# Beta subunit of type II geranylgeranyl transferase (betaggt-II), Drosophila melanogaster

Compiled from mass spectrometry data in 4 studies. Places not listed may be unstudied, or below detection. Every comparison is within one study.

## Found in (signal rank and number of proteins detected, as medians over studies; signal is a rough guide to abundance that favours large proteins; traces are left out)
• S2R+ cells; rank 2000 of 4200 (1 study)
• head; rank 2300 of 4600 (2 studies, 1900 to 2800)

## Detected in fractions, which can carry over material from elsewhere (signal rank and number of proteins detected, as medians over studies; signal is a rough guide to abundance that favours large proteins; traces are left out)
• Kc167 cells, nucleus; rank 930 of 3600 (1 study)